CPQ (Carboxypeptidase Q) in Macaca mulatta

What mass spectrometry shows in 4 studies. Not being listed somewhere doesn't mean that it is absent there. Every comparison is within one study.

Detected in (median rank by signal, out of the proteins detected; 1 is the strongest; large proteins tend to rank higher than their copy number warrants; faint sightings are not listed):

* cerebrospinal fluid [rank 270 of 750 (1 study)]
* kidney [rank 820 of 5900 (1 study)]
* pituitary gland [rank 1000 of 7200 (1 study)]
* uterus [rank 980 of 4800 (1 study)]
* ovary [rank 1100 of 4400 (1 study)]
* adrenal gland [rank 1500 of 7100 (1 study)]
* fallopian tube [rank 1600 of 6400 (1 study)]
* pancreas [rank 1700 of 5300 (1 study)]
* seminal plasma [rank 1000 of 1600 (1 study)]
* stomach [rank 2900 of 6600 (1 study)]
* duodenum [rank 2800 of 5900 (1 study)]
* hippocampus [rank 3600 of 5800 (1 study)]

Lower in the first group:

* gestation day 110 vs day 85 — albumin-depleted amniotic fluid from pregnant rhesus macaques — 1.5x (n=7)
* gestation day 135 vs day 85 — albumin-depleted amniotic fluid from pregnant rhesus macaques — 1.6x (n=7)